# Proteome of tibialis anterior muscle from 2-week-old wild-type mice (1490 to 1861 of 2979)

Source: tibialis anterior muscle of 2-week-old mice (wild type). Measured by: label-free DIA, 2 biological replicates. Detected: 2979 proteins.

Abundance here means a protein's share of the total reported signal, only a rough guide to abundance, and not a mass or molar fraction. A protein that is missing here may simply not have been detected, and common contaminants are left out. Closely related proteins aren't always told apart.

Gene name,Protein,Amount (ppm)
Abcf1,ATP-binding cassette sub-family F member 1,36
Anpep,Aminopeptidase N,36
Abhd11,sn-1-specific diacylglycerol lipase ABHD11,36
Gspt1,Eukaryotic peptide chain release factor GTP-binding subunit ERF3A,36
Ptcd3,Small ribosomal subunit protein mS39,36
Mtx2,Metaxin-2,36
Mrpl17,Large ribosomal subunit protein bL17m,36
Tha1,L-threonine aldolase,36
Nampt,Nicotinamide phosphoribosyltransferase,36
Pin1,Peptidyl-prolyl cis-trans isomerase NIMA-interacting 1,36
Rab6a,Ras-related protein Rab-6A,36
Vamp3,Vesicle-associated membrane protein 3,36
Mrpl9,Large ribosomal subunit protein bL9m,36
Trim28,Transcription intermediary factor 1-beta,36
Mtres1,Mitochondrial transcription rescue factor 1,36
Mrpl23,Large ribosomal subunit protein uL23m,36
Srp54,Signal recognition particle subunit SRP54,36
Lbr,Delta(14)-sterol reductase LBR,35
Kctd12,BTB/POZ domain-containing protein KCTD12,35
Tigar,"Fructose-2,6-bisphosphatase TIGAR",35
Fam114a2,Protein FAM114A2,35
Nlrx1,NLR family member X1,35
Hectd1,E3 ubiquitin-protein ligase HECTD1,35
Bpnt2,"Golgi-resident adenosine 3',5'-bisphosphate 3'-phosphatase",35
Apoe,Apolipoprotein E,35
Prmt5,Protein arginine N-methyltransferase 5,35
Ccar2,Cell cycle and apoptosis regulator protein 2,35
Nceh1,Neutral cholesterol ester hydrolase 1,35
Mrpl49,Large ribosomal subunit protein mL49,35
Rnf123,E3 ubiquitin-protein ligase RNF123,35
Fkbp4,Peptidyl-prolyl cis-trans isomerase FKBP4,35
Emc2,ER membrane protein complex subunit 2,35
Cul2,Cullin-2,35
Ddi2,Protein DDI1 homolog 2,35
Ctps1,CTP synthase 1,35
Arcn1,Coatomer subunit delta,35
Prx,Periaxin,35
Jup,Junction plakoglobin,35
Hsd17b12,Very-long-chain 3-oxoacyl-CoA reductase,35
Lsm8,U6 snRNA-associated Sm-like protein LSm8,34
Bcam,Basal cell adhesion molecule,34
Isoc1,Isochorismatase domain-containing protein 1,34
Ubr4,E3 ubiquitin-protein ligase UBR4,34
Cyth1,Cytohesin-1,34
Cttn,Src substrate cortactin,34
Smtn,Smoothelin,34
Mrpl39,Large ribosomal subunit protein mL39,34
Osbpl1a,Oxysterol-binding protein-related protein 1,34
Rap2c,Ras-related protein Rap-2c,34
Apex1,DNA repair nuclease/redox regulator APEX1,34
Dcakd,Dephospho-CoA kinase domain-containing protein,34
Paip1,Polyadenylate-binding protein-interacting protein 1,34
Prpf8,Pre-mRNA-processing-splicing factor 8,34
Stt3b,Dolichyl-diphosphooligosaccharide--protein glycosyltransferase subunit STT3B,34
Nefm,Neurofilament medium polypeptide,34
Edf1,Endothelial differentiation-related factor 1,34
Tnpo1,Transportin-1,34
Eif3g,Eukaryotic translation initiation factor 3 subunit G,34
Erp29,Endoplasmic reticulum resident protein 29,34
Ptp4a2,Protein tyrosine phosphatase type IVA 2,34
Prkcq,Protein kinase C theta type,34
Stxbp3,Syntaxin-binding protein 3,34
Cpne1,Copine-1,34
Dazap1,DAZ-associated protein 1,34
Stoml2,"Stomatin-like protein 2, mitochondrial",34
Ace,Angiotensin-converting enzyme,34
Tagln,Transgelin,34
Ppif,"Peptidyl-prolyl cis-trans isomerase F, mitochondrial",34
Eftud2,116 kDa U5 small nuclear ribonucleoprotein component,33
Dnajb5,DnaJ homolog subfamily B member 5,33
Pecr,Peroxisomal trans-2-enoyl-CoA reductase,33
Myh10,Myosin-10,33
Myorg,Myogenesis-regulating glycosidase,33
Mecr,"Enoyl-[acyl-carrier-protein] reductase, mitochondrial",33
Srsf10,Serine/arginine-rich splicing factor 10,33
Prkab2,5'-AMP-activated protein kinase subunit beta-2,33
Aprt,Adenine phosphoribosyltransferase,33
Mrpl37,Large ribosomal subunit protein mL37,33
Mecp2,Methyl-CpG-binding protein 2,33
Tmco1,Calcium load-activated calcium channel,33
Popdc1,Popeye domain-containing protein 1,33
Q8VE95,UPF0598 protein C8orf82 homolog,33
Cd9,CD9 antigen,33
Perm1,PGC-1 and ERR-induced regulator in muscle protein 1,33
Agk,"Acylglycerol kinase, mitochondrial",33
RTRAF,"RNA transcription, translation and transport factor protein",33
Vps4a,Vacuolar protein sorting-associated protein 4A,33
Fubp1,Far upstream element-binding protein 1,33
Oplah,5-oxoprolinase,33
RtcA,RNA 3'-terminal phosphate cyclase,33
Rer1,Protein RER1,33
Efhd2,EF-hand domain-containing protein D2,33
Slc12a2,Solute carrier family 12 member 2,33
Gtf2i,General transcription factor II-I,33
Tapt1,Transmembrane anterior posterior transformation protein 1,32
Slc16a1,Monocarboxylate transporter 1,32
Rab21,Ras-related protein Rab-21,32
Cbx3,Chromobox protein homolog 3,32
Mrpl41,Large ribosomal subunit protein mL41,32
Dnajb11,DnaJ homolog subfamily B member 11,32
Kif1b,Kinesin-like protein KIF1B,32
Vps4b,Vacuolar protein sorting-associated protein 4B,32
Add1,Alpha-adducin,32
Cald1,Caldesmon 1,32
Gmfb,Glia maturation factor beta,32
Snx12,Sorting nexin-12,32
Fnta,Protein farnesyltransferase/geranylgeranyltransferase type-1 subunit alpha,32
Rab22a,Ras-related protein Rab-22A,32
Fth1,Ferritin heavy chain,32
Hspa1b,Heat shock 70 kDa protein 1B,32
Nop56,Nucleolar protein 56,32
Rap1b,Ras-related protein Rap-1b,32
P4ha1,Prolyl 4-hydroxylase subunit alpha-1,32
Sh3glb1,Endophilin-B1,32
Pank4,4'-phosphopantetheine phosphatase,32
Kpna1,Importin subunit alpha-5,32
Pdia4,Protein disulfide-isomerase A4,32
Appl1,DCC-interacting protein 13-alpha,32
Prkag1,5'-AMP-activated protein kinase subunit gamma-1,32
Tmed4,Transmembrane emp24 domain-containing protein 4,32
Arpc5l,Actin-related protein 2/3 complex subunit 5-like protein,32
Hccs,Holocytochrome c-type synthase,32
Pabpn1,Polyadenylate-binding protein 2,32
Fam120c,Constitutive coactivator of PPAR-gamma-like protein 2,32
Hspa2,Heat shock-related 70 kDa protein 2,32
Afm,Afamin,32
Ctnna1,Catenin alpha-1,32
Ddx17,Probable ATP-dependent RNA helicase DDX17,32
Lamp1,Lysosome-associated membrane glycoprotein 1,32
Ewsr1,RNA-binding protein EWS,32
Ighg1,"Ig gamma-1 chain C region, membrane-bound form",32
Ppih,Peptidyl-prolyl cis-trans isomerase H,32
Mtm1,Myotubularin,32
Flii,Protein flightless-1 homolog,31
Samhd1,Deoxynucleoside triphosphate triphosphohydrolase SAMHD1,31
Tatdn3,Putative deoxyribonuclease TATDN3,31
Rtn4ip1,"NAD(P)H oxidoreductase RTN4IP1, mitochondrial",31
Gadd45gip1,Large ribosomal subunit protein mL64,31
Myg1,MYG1 exonuclease,31
Jagn1,Protein jagunal homolog 1,31
Coro1b,Coronin-1B,31
Mtx1,Metaxin-1,31
Prrc1,Protein PRRC1,31
Adprhl1,Inactive ADP-ribosyltransferase ARH2,31
Mfap4,Microfibril-associated glycoprotein 4,31
Mfn2,Mitofusin-2,31
Cpne3,Copine-3,31
Magoh/Magohb,Protein mago nashi homolog,31
Celf2,CUGBP Elav-like family member 2,31
Inhca,Inhibitor of carbonic anhydrase,31
Tmx2,Thioredoxin-related transmembrane protein 2,31
Aldh7a1,Alpha-aminoadipic semialdehyde dehydrogenase,31
Cobl,Protein cordon-bleu,31
Dhrs11,Dehydrogenase/reductase SDR family member 11,31
Hsph1,Heat shock protein 105 kDa,31
Mtch1,Mitochondrial carrier homolog 1,31
Hnrnph1,Heterogeneous nuclear ribonucleoprotein H,31
Map2k6,Dual specificity mitogen-activated protein kinase kinase 6,31
Myh7b,Myosin-7B,31
Rbm24,RNA-binding protein 24,31
Hint3,Adenosine 5'-monophosphoramidase HINT3,31
Lzic,Protein LZIC,31
Tiprl,TIP41-like protein,31
Nudt2,Bis(5'-nucleosyl)-tetraphosphatase [asymmetrical],31
Plgrkt,Plasminogen receptor (KT),31
Ptms,Parathymosin,31
Psap,Prosaposin,31
Abracl,Costars family protein ABRACL,31
Mri1,Methylthioribose-1-phosphate isomerase,31
Ndufv3,"NADH dehydrogenase [ubiquinone] flavoprotein 3, mitochondrial",31
Ptrh2,"Peptidyl-tRNA hydrolase 2, mitochondrial",31
Marcks,Myristoylated alanine-rich C-kinase substrate,30
Dync1li1,Cytoplasmic dynein 1 light intermediate chain 1,30
Spcs3,Signal peptidase complex subunit 3,30
Inppl1,"Phosphatidylinositol 3,4,5-trisphosphate 5-phosphatase 2",30
Mob4,MOB-like protein phocein,30
Tmem161a,Transmembrane protein 161A,30
Npc2,NPC intracellular cholesterol transporter 2,30
Ecsit,"Evolutionarily conserved signaling intermediate in Toll pathway, mitochondrial",30
Rragd,Ras-related GTP-binding protein D,30
Svil,Supervillin,30
Naa15,"N-alpha-acetyltransferase 15, NatA auxiliary subunit",30
Pals2,Protein PALS2,30
Eif5b,Eukaryotic translation initiation factor 5B,30
Mrps28,Small ribosomal subunit protein bS1m,30
Mlycd,"Malonyl-CoA decarboxylase, mitochondrial",30
Cilp2,Cartilage intermediate layer protein 2,30
Cops5,COP9 signalosome complex subunit 5,30
Lancl1,Glutathione S-transferase LANCL1,30
Vkorc1l1,Vitamin K epoxide reductase complex subunit 1-like protein 1,30
Chordc1,Cysteine and histidine-rich domain-containing protein 1,30
Nudt21,Cleavage and polyadenylation specificity factor subunit 5,30
Txndc12,Thioredoxin domain-containing protein 12,30
Cnn3,Calponin-3,30
Mrpl19,Large ribosomal subunit protein bL19m,30
Mydgf,Myeloid-derived growth factor,30
Phykpl,5-phosphohydroxy-L-lysine phospho-lyase,30
Pigk,GPI-anchor transamidase,30
Ldhd,"Probable D-lactate dehydrogenase, mitochondrial",30
Sugp2,SURP and G-patch domain-containing protein 2,30
Nans,N-acetylneuraminate-9-phosphate synthase,30
Nefl,Neurofilament light polypeptide,30
Htatsf1,17S U2 SnRNP complex component HTATSF1,30
Picalm,Phosphatidylinositol-binding clathrin assembly protein,30
Copg1,Coatomer subunit gamma-1,30
Plaa,Phospholipase A-2-activating protein,30
Lmo7,LIM domain only 7,30
Nrdc,Nardilysin,30
Tmem43,Transmembrane protein 43,30
Reep1,Receptor expression-enhancing protein 1,29
Thy1,Thy-1 membrane glycoprotein,29
Gls,"Glutaminase kidney isoform, mitochondrial",29
Mob1b/Mob1a,MOB kinase activator 1B,29
Sarnp,SAP domain-containing ribonucleoprotein,29
Pfdn2,Prefoldin subunit 2,29
Hmga1,High mobility group protein HMG-I/HMG-Y,29
Suclg2,"Succinate--CoA ligase [GDP-forming] subunit beta, mitochondrial",29
Npepl1,Probable aminopeptidase NPEPL1,29
Ano10,Anoctamin-10,29
Dhrs7,Dehydrogenase/reductase SDR family member 7,29
Nomo1,BOS complex subunit NOMO1,29
Abhd16a,Phosphatidylserine lipase ABHD16A,29
Rbmxl1,"RNA binding motif protein, X-linked-like-1",29
Ilf3,Interleukin enhancer-binding factor 3,29
Mipep,Mitochondrial intermediate peptidase,29
Tom1,Target of Myb1 membrane trafficking protein,29
Mrps22,Small ribosomal subunit protein mS22,29
Rnf7,RING-box protein 2,29
Cpq,Carboxypeptidase Q,29
Ptgis,Prostacyclin synthase,29
Kcna7,Potassium voltage-gated channel subfamily A member 7,29
Ap1m1,AP-1 complex subunit mu-1,29
Capg,Macrophage-capping protein,29
Map2k1,Dual specificity mitogen-activated protein kinase kinase 1,29
Actl6a,Actin-like protein 6A,29
Epm2a,Laforin,29
Mrc2,C-type mannose receptor 2,29
Tollip,Toll-interacting protein,29
Lrpap1,Alpha-2-macroglobulin receptor-associated protein,29
Obsl1,Obscurin-like protein 1,29
Tars3,"Threonine--tRNA ligase 2, cytoplasmic",29
Txndc17,Thioredoxin domain-containing protein 17,29
Bola1,BolA-like protein 1,28
Chp1,Calcineurin B homologous protein 1,28
Mrpl58,Large ribosomal subunit protein mL62,28
Commd3,COMM domain-containing protein 3,28
Clpp,"ATP-dependent Clp protease proteolytic subunit, mitochondrial",28
Fam98b,Protein FAM98B,28
Kcnj11,ATP-sensitive inward rectifier potassium channel 11,28
Cspg4,Chondroitin sulfate proteoglycan 4,28
Tomm22,Mitochondrial import receptor subunit TOM22 homolog,28
Znf207,BUB3-interacting and GLEBS motif-containing protein ZNF207,28
Rab5a,Ras-related protein Rab-5A,28
Ctnnd1,Catenin delta-1,28
Mybbp1a,Myb-binding protein 1A,28
Osbpl9,Oxysterol-binding protein-related protein 9,28
Lactb2,Endoribonuclease LACTB2,28
Atp5pf,"ATP synthase peripheral stalk subunit F6, mitochondrial",28
Ddah1,"N(G),N(G)-dimethylarginine dimethylaminohydrolase 1",28
Adhfe1,"Hydroxyacid-oxoacid transhydrogenase, mitochondrial",28
Mrpl18,Large ribosomal subunit protein uL18m,28
Pck2,"Phosphoenolpyruvate carboxykinase [GTP], mitochondrial",28
Cul3,Cullin-3,28
Fbln1,Fibulin-1,28
Lpp,Lipoma-preferred partner homolog,28
Lactb,"Serine beta-lactamase-like protein LACTB, mitochondrial",28
As3mt,Arsenite methyltransferase,28
Ctdnep1,CTD nuclear envelope phosphatase 1,28
Atp5if1,"ATPase inhibitor, mitochondrial",28
Plcd1,"1-phosphatidylinositol 4,5-bisphosphate phosphodiesterase delta-1",28
Herc4,Probable E3 ubiquitin-protein ligase HERC4,28
Lamtor1,Ragulator complex protein LAMTOR1,28
Plin3,Perilipin-3,28
Mrpl24,Large ribosomal subunit protein uL24m,28
Srp9,Signal recognition particle 9 kDa protein,28
Sugt1,Protein SGT1 homolog,28
Nudt4,Diphosphoinositol polyphosphate phosphohydrolase 2,28
Mlf1,Myeloid leukemia factor 1,28
Smarca4,SWI/SNF-related matrix-associated actin-dependent regulator of chromatin subfamily A member 4,28
Afdn,Afadin,28
Mrpl44,Large ribosomal subunit protein mL44,28
Ahnak2,AHNAK nucleoprotein 2,28
Supv3l1,"ATP-dependent RNA helicase SUPV3L1, mitochondrial",28
Xpo1,Exportin-1,27
Lgalsl,Galectin-related protein,27
Rcc1,Regulator of chromosome condensation,27
E0CYV9,Uncharacterized protein C4orf54 homolog,27
Htra2,"Serine protease HTRA2, mitochondrial",27
Sec13,Protein SEC13 homolog,27
Lrrc20,Leucine-rich repeat-containing protein 20,27
Gss,Glutathione synthetase,27
Sema3c,Semaphorin-3C,27
Mrps15,Small ribosomal subunit protein uS15m,27
Crip2,Cysteine-rich protein 2,27
Ergic1,Endoplasmic reticulum-Golgi intermediate compartment protein 1,27
Eif4b,Eukaryotic translation initiation factor 4B,27
Tefm,"Transcription elongation factor, mitochondrial",27
Hook3,Protein Hook homolog 3,27
Ppp2r5c,Serine/threonine-protein phosphatase 2A 56 kDa regulatory subunit gamma isoform,27
Fhod1,FH1/FH2 domain-containing protein 1,27
Armc1,Armadillo repeat-containing protein 1,27
Galk1,Galactokinase,27
Ccdc134,Coiled-coil domain-containing protein 134,27
Ttll12,Tubulin--tyrosine ligase-like protein 12,27
Eml2,Echinoderm microtubule-associated protein-like 2,27
Cyb5b,Cytochrome b5 type B,27
Ubqln1,Ubiquilin-1,27
Eif3h,Eukaryotic translation initiation factor 3 subunit H,27
Cenpv,Centromere protein V,27
Prss56,Serine protease 56,27
Raly,RNA-binding protein Raly,27
Tmx4,Thioredoxin-related transmembrane protein 4,27
Cd93,Complement component C1q receptor,27
Acot7,Cytosolic acyl coenzyme A thioester hydrolase,27
Flot1,Flotillin-1,27
Mylk,"Myosin light chain kinase, smooth muscle",26
Tmem143,Transmembrane protein 143,26
Epb41l2,Band 4.1-like protein 2,26
Dnajc19,Mitochondrial import inner membrane translocase subunit TIM14,26
Hk1,Hexokinase-1,26
Dcaf6,DDB1- and CUL4-associated factor 6,26
Dap3,Small ribosomal subunit protein mS29,26
Col18a1,Collagen alpha-1(XVIII) chain,26
Mrps9,Small ribosomal subunit protein uS9m,26
Mrps30,Large ribosomal subunit protein mL65,26
Akt2,RAC-beta serine/threonine-protein kinase,26
Ube3a,Ubiquitin-protein ligase E3A,26
Pnp,Purine nucleoside phosphorylase,26
Tsg101,Tumor susceptibility gene 101 protein,26
Ppp6r3,Serine/threonine-protein phosphatase 6 regulatory subunit 3,26
Setd3,Actin-histidine N-methyltransferase,26
Wdr77,Methylosome protein WDR77,26
Gnaq,Guanine nucleotide-binding protein G(q) subunit alpha,26
Thumpd1,THUMP domain-containing protein 1,26
Synj2bp,Synaptojanin-2-binding protein,26
Atpaf2,ATP synthase mitochondrial F1 complex assembly factor 2,26
Naa50,N-alpha-acetyltransferase 50,26
Rnps1,RNA-binding protein with serine-rich domain 1,26
Fxr2,RNA-binding protein FXR2,26
Pak2,Serine/threonine-protein kinase PAK 2,26
Mrpl3,Large ribosomal subunit protein uL3m,26
Bcap31,B-cell receptor-associated protein 31,26
Vps25,Vacuolar protein-sorting-associated protein 25,26
G3bp2,Ras GTPase-activating protein-binding protein 2,26
Top2b,DNA topoisomerase 2-beta,26
Steap4,Metalloreductase STEAP4,26
Cdc34,Ubiquitin-conjugating enzyme E2 R1,26
Drg1,Developmentally-regulated GTP-binding protein 1,26
Upf1,Regulator of nonsense transcripts 1,26
Cpsf6,Cleavage and polyadenylation specificity factor subunit 6,26
Aip,AH receptor-interacting protein,26
Tubb3,Tubulin beta-3 chain,26
Mars1,"Methionine--tRNA ligase, cytoplasmic",25
Kpna6,Importin subunit alpha-7,25
Erlin2,Erlin-2,25
Prkag3,5'-AMP-activated protein kinase subunit gamma-3,25
Surf1,Surfeit locus protein 1,25
Nt5c,"5'(3')-deoxyribonucleotidase, cytosolic type",25
Cdh5,Cadherin-5,25
Mrc1,Macrophage mannose receptor 1,25
Dennd4b,DENN domain-containing protein 4B,25
Tomm34,Mitochondrial import receptor subunit TOM34,25
Clpx,"ATP-dependent clpX-like chaperone, mitochondrial",25
St3gal6,"Type 2 lactosamine alpha-2,3-sialyltransferase",25
Fam98a,Protein FAM98A,25
Erap1,Endoplasmic reticulum aminopeptidase 1,25
Thbs1,Thrombospondin-1,25
Atp6v1e1,V-type proton ATPase subunit E 1,25
Carm1,Histone-arginine methyltransferase CARM1,25
Slc29a1,Equilibrative nucleoside transporter 1,25
Ykt6,Synaptobrevin homolog YKT6,25
Ephx2,Bifunctional epoxide hydrolase 2,25